**DCAF16 (DDB1- and CUL4-associated factor 16) in Homo sapiens**

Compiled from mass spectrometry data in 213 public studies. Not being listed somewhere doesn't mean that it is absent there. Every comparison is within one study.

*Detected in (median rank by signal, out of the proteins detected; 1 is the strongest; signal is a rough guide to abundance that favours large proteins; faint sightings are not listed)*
- MEG-01 cells [rank 520 of 7400 (1 study)]
- soleus muscle [rank 900 of 5800 (1 study)]
- iPSC-derived dopaminergic neurons [rank 1300 of 8800 (1 study)]
- HEK293T cells (Homo sapiens with Severe acute respiratory syndrome coronavirus 2) [rank 1300 of 5200 (1 study)]
- hESC-derived organoids [rank 2000 of 7200 (1 study)]
- QBI-293 cells [rank 2300 of 7000 (1 study)]
- double-positive cells [rank 2100 of 5800 (1 study)]
- stem cell-derived islets [rank 2000 of 4700 (1 study)]
- KM12 cells [rank 2500 of 6700 (1 study)]
- prostate tumor orthograft (Homo sapiens with Mus musculus) [rank 1700 of 3100 (1 study)]
- neurons [rank 2500 of 5800 (1 study)]
- AML cells [rank 2800 of 6600 (1 study)]
- H1299 cells [rank 3000 of 7500 (2 studies, 3000 to 3100)]
- HEK293T cells [rank 2900 of 6700 (22 studies, middle half 2600 to 3900)]
- telencephalic organoids [rank 2800 of 5900 (1 study)]
- neural progenitor cells [rank 3100 of 7300 (3 studies, 2100 to 4100)]
- Merkel cell carcinoma xenograft tumor (Homo sapiens with Mus musculus) [rank 3900 of 11000 (1 study)]
- K562 cells [rank 3200 of 7200 (14 studies, middle half 2800 to 4000)]
- 293T cells [rank 3400 of 7600 (1 study)]
- HCT-15 cells [rank 3000 of 5900 (2 studies, 2300 to 3700)]
- 293T cells (Homo sapiens with Severe acute respiratory syndrome coronavirus 2) [rank 3400 of 7600 (1 study)]
- melanoma cells [rank 3400 of 7400 (1 study)]
- MEL202 R625G-DEG cells [rank 3600 of 7900 (1 study)]
- VL-17A cells [rank 3200 of 6100 (1 study)]
- MOLT-4 cells [rank 3200 of 6100 (1 study)]
- Ramos cells [rank 3400 of 6600 (3 studies, 2900 to 3800)]
- SK-N-BE(2) cells [rank 3600 of 7600 (1 study)]
- Huh7 cells [rank 3800 of 8200 (5 studies, 2900 to 4500)]
- MDA-MB-231 cells [rank 4100 of 9300 (5 studies, 3400 to 5700)]
- cancer-associated fibroblasts [rank 3400 of 6400 (1 study)]
- HEK293 cells [rank 3700 of 7200 (18 studies, middle half 2700 to 4500)]
- HMC3 cells [rank 4000 of 8200 (1 study)]
- lymphoma cell lines [rank 4200 of 9100 (1 study)]
- Huh7 cells (Homo sapiens with Severe acute respiratory syndrome coronavirus 2) [rank 3800 of 7600 (1 study)]
- WaGa cells (Homo sapiens with Merkel cell polyomavirus) [rank 2900 of 4200 (1 study)]
- Jurkat cells [rank 3800 of 7500 (6 studies, 2400 to 5900)]
- A375 cells [rank 3800 of 7400 (4 studies, 3600 to 4600)]
- SNU-C5 cells (Homo sapiens with Escherichia coli) [rank 4300 of 9100 (1 study)]
- SW620 cells [rank 3700 of 6800 (3 studies, 3500 to 4000)]
- EBC-1 cells [rank 3800 of 7100 (1 study)]
- DLD-1 cells [rank 4400 of 9300 (2 studies, 3400 to 5400)]
- MCF-7 cells [rank 4300 of 8200 (2 studies, 2600 to 5900)]
- JeKo-1 cells [rank 3500 of 5500 (1 study)]
- induced pluripotent stem cells [rank 4200 of 7900 (6 studies, 3800 to 5300)]
- cancer cell lines [rank 4000 of 6900 (2 studies, 3200 to 4800)]
- D283 Med cells [rank 4700 of 9600 (1 study)]
- SNU-C5 cells [rank 4300 of 8000 (1 study)]
- MM.1S cells [rank 3800 of 6200 (2 studies, 3200 to 4400)]
- brain endothelial cells [rank 4500 of 8500 (1 study)]
- aortic endothelial cells [rank 4500 of 8600 (1 study)]
- HT-29 cells [rank 4400 of 8300 (4 studies, 3400 to 5600)]
- MV4-11 cells [rank 4500 of 8400 (2 studies, 3300 to 5700)]
- HUVEC [rank 4700 of 8900 (2 studies)]
- PC-3 cells [rank 4300 of 7600 (3 studies, 2300 to 6200)]
- A549-ACE2 cells [rank 3600 of 5100 (1 study)]
- HCT116 cells [rank 4100 of 6700 (8 studies, middle half 3600 to 4200)]
- SW480 cells [rank 4500 of 7700 (4 studies, 4300 to 5200)]
- mobilized peripheral blood CD34+ cells [rank 4600 of 8300 (1 study)]
- dermal fibroblasts [rank 4000 of 6100 (2 studies, 3600 to 4400)]
- MCF7 and T47D cells [rank 4400 of 7400 (1 study)]
- H441 cells [rank 4500 of 7700 (2 studies, 4000 to 5000)]
- EOL-1 cells [rank 3900 of 5900 (1 study)]
- MelJuSo cells [rank 4200 of 6700 (1 study)]
- iPSC-derived midbrain progenitor cells [rank 4200 of 6700 (1 study)]
- HEK293 Flp-In cells [rank 4700 of 8400 (1 study)]
- EGI-1 cells [rank 3900 of 5800 (1 study)]
- embryonic stem cells [rank 4900 of 9000 (3 studies, 4200 to 5500)]
- lung endothelial cells [rank 4800 of 8500 (1 study)]
- OECM-1 cells [rank 4300 of 6700 (1 study)]
- prostate cancer cells [rank 5100 of 9600 (1 study)]
- EA.hy926 cells [rank 4600 of 7900 (2 studies, 3900 to 5400)]
- LM2 cells [rank 4400 of 7100 (1 study)]
- OVCAR-8 cells [rank 4300 of 6600 (1 study)]
- A2780 cells [rank 4500 of 7300 (1 study)]
- LS180 cells [rank 5500 of 11000 (1 study)]
- cultured adipocytes [rank 4100 of 6000 (1 study)]
- leukemic stem/progenitor cells [rank 4700 of 7800 (1 study)]
- cerebral organoids [rank 4400 of 6900 (2 studies, 4200 to 4700)]
- GAMG cells [rank 4600 of 7400 (1 study)]
- mesenchymal stem cells [rank 4600 of 7500 (1 study)]
- U2OS cells [rank 4800 of 8000 (5 studies, 2800 to 6500)]
- T-REx-293 cells [rank 5100 of 8900 (1 study)]
- kidney endothelial cells [rank 5000 of 8500 (1 study)]
- SH-SY5Y cells [rank 4700 of 7300 (6 studies, 3300 to 5200)]
- pericytes (Homo sapiens with Severe acute respiratory syndrome coronavirus 2) [rank 4400 of 6500 (1 study)]
- iPSC-derived neurons [rank 4800 of 7500 (2 studies, 4000 to 5600)]
- SK-MEL-2 cells [rank 4900 of 8000 (1 study)]
- pancreatic neuroendocrine neoplasm [rank 4600 of 7000 (1 study)]
- lentoid bodies [rank 5200 of 8700 (1 study)]
- K029A cells [rank 4500 of 6600 (1 study)]
- HepG2 cells [rank 5000 of 8200 (7 studies, 3200 to 6200)]
- SK-MEL-147 cells [rank 5000 of 8000 (1 study)]
- PANC-1 cells [rank 5200 of 8500 (2 studies, 4900 to 5400)]
- RKO cells [rank 4800 of 7300 (3 studies, 4500 to 4800)]
- Ishikawa cells [rank 4700 of 6800 (1 study)]
- OPM-2 cells [rank 5100 of 8100 (1 study)]
- RC-K8 cells [rank 5100 of 7800 (1 study)]
- Flp-In T-REx 293 cells [rank 5300 of 8300 (1 study)]
- BT-474 cells [rank 5200 of 8000 (2 studies, 4100 to 6300)]
- liver endothelial cells [rank 5400 of 8400 (1 study)]
- cardiac endothelial cells [rank 5400 of 8400 (1 study)]
- LP-1 cells [rank 5300 of 8100 (1 study)]
- medulloblastoma [rank 5400 of 8200 (1 study)]
- iPSC-derived astrocytes (Homo sapiens with JC polyomavirus) [rank 5200 of 7600 (1 study)]
- medulloblastoma tumor [rank 5400 of 8300 (1 study)]
- NALM-6 cells [rank 5400 of 8100 (1 study)]
- Flp-In 293 cells [rank 5200 of 7700 (1 study)]
- LS1034 cells [rank 5300 of 7900 (1 study)]
- blood outgrowth endothelial cells [rank 5500 of 8300 (1 study)]
- NCI-H660 cells [rank 5900 of 9500 (1 study)]
- foreskin fibroblasts [rank 5900 of 9000 (1 study)]
- iPSC-derived cardiomyocytes [rank 6700 of 11000 (1 study)]
- JJN-3 cells [rank 5900 of 8400 (1 study)]
- SW1463 cells [rank 6000 of 8600 (1 study)]
- embryoid bodies [rank 6400 of 9500 (1 study)]
- SK-MEL-28 cells [rank 6900 of 11000 (1 study)]
- MDA-MB-468 cells [rank 7200 of 11000 (1 study)]

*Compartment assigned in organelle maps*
- cytosol, including cytoskeleton (UniProt gives nucleus) [HCC827 cells, MCF7 cells]
- cytosol (UniProt gives nucleus) [HEK293 cells, SGBS adipocytes]
- nucleus [NCI-H2009 cells]

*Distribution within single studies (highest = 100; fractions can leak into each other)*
- MDA-MB-231 cells 100, BT-549 cells 59, SUM185PE cells 55, HCC1599 cells 49, down to MDA-MB-453 cells 31
- HT-29 cells 100, induced pluripotent stem cells 63, RKO cells 48
- SK-MEL-1 cells 100, A375 cells 35, RPMI-7951 cells 17, SH-4 cells 14, down to SK-MEL-3 cells 9
- HEK293T cells 100, Jurkat cells 57, CAL-33 cells 28, SK-N-AS cells 24
- Hep3B cells 100, HLE cells 97, HepG2 cells 91, HLF cells 89, down to HuH-1 cells 22
- K562 cells 100, SK-MEL-147 cells 90, BLM cells 67, SK-MEL-2 cells 39, down to A431 cells 25
- PH5CH-LTm cells 100, PH5CM-LTb1 cells 97, Hep3B cells 89, HLE cells 87, down to HuH-1 cells 19
- K562 cells 100, NOMO-1 cells 47, MOLM-16 cells 39

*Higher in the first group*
- EBV infection (2 days) vs uninfected, in primary B cells isolated from human peripheral blood and cultured: 1.5x (n=3)
- EBV infection (4 days) vs uninfected, in primary B cells isolated from human peripheral blood and cultured: 2.1x (n=3)
- EBV infection (7 days) vs uninfected, in primary B cells isolated from human peripheral blood and cultured: 2.1x (n=3)
- EBV infection (14 days) vs uninfected, in primary B cells isolated from human peripheral blood and cultured: 1.9x (n=3)
- embryoid bodies vs iPSCs, in embryoid bodies differentiated from human hi12 iPSCs vs human hi12 induced pluripotent stem cells: 1.3x (n=3)
- invasive carcinoma vs FOXJ1-negative epithelium, in laser-microdissected epithelial cells from human fallopian tube lesions and high-grade serous carcinoma: 1.6x (n=6)
- iPSC 201B7 vs parental dermal fibroblasts, in human induced pluripotent stem cells 201B7 vs human dermal fibroblasts HDF1388 in culture: 2.2x (n=3)
- day 3 of neuronal differentiation vs undifferentiated iPSCs, in human KOLF2.1J iPSCs differentiated into neurons in culture: 1.6x (n=5)
- chronic BRAF-inhibitor resistant vs parental, both DMSO-treated, in human K029A melanoma cells: 2.1x (n=3)
- differentiation day 2 (48 h) vs proliferating myoblasts (day -1), in immortalized human KM155C25 skeletal muscle satellite cells: 1.3x (n=3)
- differentiation day 3 (72 h) vs proliferating myoblasts (day -1), in immortalized human KM155C25 skeletal muscle satellite cells: 1.4x (n=3)
- LNCaP prostate cancer cells vs benign RWPE-1 cells, both in MEM, in human LNCaP prostate cancer cells vs human RWPE-1 benign prostate epithelial cells: 3.2x (n=3)
- squamous cell carcinoma vs adenocarcinoma, in early-stage non-small cell lung cancer tumours: 1.3x (n=32)
- large cell neuroendocrine carcinoma vs adenocarcinoma, in early-stage non-small cell lung cancer tumours: 1.6x (n=10)
- tamoxifen-resistant (TAMR) cells with 4-hydroxytamoxifen vs parental cells in normal medium, in human MCF7 breast cancer cells: 1.5x (n=3)
- PC3 prostate cancer cells vs benign RWPE-1 cells, both in MEM, in human PC3 prostate cancer cells vs human RWPE-1 benign prostate epithelial cells: 2x (n=3)
- KSFM vs MEM culture medium in RWPE-1 cells, in human RWPE-1 benign prostate epithelial cells: 1.6x (n=3)
- 4 days vs 0 min of differentiation, in human pluripotent stem cells differentiating into cerebral organoids: 1.4x (n=4)
- 8 days vs 0 min of differentiation, in human pluripotent stem cells differentiating into cerebral organoids: 1.4x (n=4)
- SW620 vs SW480 cells, in human SW620 colorectal adenocarcinoma cells vs human SW480 colorectal adenocarcinoma cells: 1.4x (n=3)
- Bardoxolone vs DMSO, in human U2OS cells: 1.5x (n=4)
- TBXT-inhibiting DARPin D4 vs control DARPin E3_5, both with non-targeting sgRNA, in human UM-Chor1 chordoma cells expressing Cas9: 2x (n=3)

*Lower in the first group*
- riboflavin-deficient vs 1 µM riboflavin medium, 144 h, in human A375 melanoma cells: 1.8x (n=5)
- gefitinib (48 h) vs untreated, both with BCL6 siRNA, in human A431 epidermoid carcinoma cells: 1.4x (n=3)
- osteogenic induction for 14 days vs growth medium (day 0), mock control cells, in human ASC/TERT1 adipose-derived mesenchymal stem cells carrying an empty vector: 2.2x (n=3)
- osteogenic induction for 14 days vs growth medium (day 0), control shRNA cells, in human ASC/TERT1 adipose-derived mesenchymal stem cells carrying a control shRNA vector: 2x (n=3)
- gefitinib-resistant HCC827/GR vs parental HCC827, in human HCC827 lung adenocarcinoma cells: 1.7x (n=3)
- auxin-induced UPF1 depletion (12 h) vs DMSO, in human HCT116 cells with auxin-inducible degron-tagged UPF1: 1.6x (n=3)
- ATP5F1B knockout vs wild type, in human HEK293 cells: 1.8x (n=3)
- chronic heat stress 39 °C for 1 day vs 37 °C, wild type, in human HEK293T cells: 1.7x (n=3)
- chronic heat stress 39 °C for 4 days vs 37 °C, wild type, in human HEK293T cells: 3.8x (n=3)
- chronic heat stress 39 °C for 1 day vs 37 °C, Hsp90α knockout, in human HEK293T cells: 2.3x (n=3)
- chronic heat stress 39 °C for 4 days vs 37 °C, Hsp90α knockout, in human HEK293T cells: 5.9x (n=3); this study has 2 more such comparisons
- MG132 vs DMSO in complete medium, in human HEK293T cells: 2.3x (n=4)
- MLN4924 vs DMSO in complete medium, in human HEK293T cells: 1.5x (n=4)
- MG132 vs DMSO in cysteine-free medium, in human HEK293T cells: 2.8x (n=4)
- narciclasine (24 h) vs DMSO, in human HMC3 microglial cells: 2.6x (n=3)
- Torin2 (24 h) vs DMSO, in human HMC3 microglial cells: 2.5x (n=3)
- serum starvation (0.01% FBS, 1 day) vs complete medium, in proliferative early-passage human IMR90 lung fibroblasts: 1.5x (n=3)
- induced hepatocytes vs iPSCs, both control, in induced hepatocytes differentiated from human iPSCs in culture vs human induced pluripotent stem cells: 5.1x (n=5)
- day 7 of neuronal differentiation vs undifferentiated iPSCs, in human KOLF2.1J iPSCs differentiated into neurons in culture: 2.1x (n=5)
- day 10 of neuronal differentiation vs undifferentiated iPSCs, in human KOLF2.1J iPSCs differentiated into neurons in culture: 2.6x (n=5)
- PMA vs untreated, in SNORD127-inactivated cells, in human K562 cells with SNORD127 gene inactivated: 1.6x (n=3)
- STARD7 shRNA knockdown vs control shRNA, in human MCF7 breast cancer cells: 2.8x (n=3)
- 5 uM brequinar (24 h) vs DMSO, in human PaTu-8988T pancreatic cancer cells: 1.3x (n=3)
- day 8 vs day 0 of neuronal induction, 2D culture, in human ReNcell neural stem cells differentiated into neurons: 1.3x (n=2)
- palbociclib alone (enlarged) vs palbociclib plus Torin1 for 6 days, in human RPE1 cells arrested in G1 with palbociclib: 1.4x (n=3)
- FT671 vs DMSO, undifferentiated, in human SH-SY5Y neuroblastoma cells: 1.9x (n=3)
- retinoic acid in 10% FBS for 6 days vs undifferentiated, in human SH-SY5Y neuroblastoma cells: 3.1x (n=3)
- retinoic acid then retinoic acid plus TPA in 10% FBS for 6 days vs undifferentiated, in human SH-SY5Y neuroblastoma cells: 4.1x (n=3)
- retinoic acid in 3% FBS for 6 days vs undifferentiated, in human SH-SY5Y neuroblastoma cells: 2.2x (n=3)
- retinoic acid then retinoic acid plus TPA in 3% FBS for 6 days vs undifferentiated, in human SH-SY5Y neuroblastoma cells: 1.9x (n=3)

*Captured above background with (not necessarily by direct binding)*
- SH-SZT2 pull-down (starved) vs SH-GFP pull-down, in anti-Strep pull-downs from human HEK293 Flp-In T-REx cells inducibly expressing SH-tagged bait: quantified only in SZT2 starved (n=6)
- eGFP-FAN1 pull-down vs parental cells without GFP-FAN1, in GFP-Trap pull-downs from nuclear-enriched extracts of human HEK293 Flp-In T-REx cells: quantified only in eGFP-FAN1 bait (n=4)
- FLAG-USP19 pull-down vs FLAG-MXRA8 pull-down, in anti-FLAG pull-downs from human HEK293T cells: 4x (n=4)
- StcE E447D pull-down vs unenriched lysate, in StcE E447D mucin pull-downs from human K562 leukemia cell lysate vs human K562 leukemia cell lysate: 7.3x (n=3)
- 673A-MA probe pull-down vs DMSO no-probe control, in streptavidin pull-downs from human cells with doxycycline-induced NRAS Q61R expression after 14 days of senescence induction: quantified only in 673A-MA probe (n=4)

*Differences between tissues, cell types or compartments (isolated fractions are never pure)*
- nucleus vs cytosol, resting cells, in Homo sapiens CD4+ T cells: 1.9x lower (n=3)
- membrane/organelle fraction vs cytosol, resting cells, in Homo sapiens CD4+ T cells: 1.7x lower (n=3)
- HT-29 cells vs iPSCs, in Homo sapiens: 1.6x higher (n=3)
- hSYN1::dTomato+ neurons vs SOX2::EGFP+ progenitors at day 60, in Homo sapiens: 1.5x lower (n=3)
- hSYN1::dTomato+ neurons vs SOX2::EGFP+ progenitors at day 90, in Homo sapiens: 1.7x lower (n=3)
- hSYN1::dTomato+ neurons vs SOX2::EGFP+ progenitors at day 120, in Homo sapiens: 1.4x lower (n=3)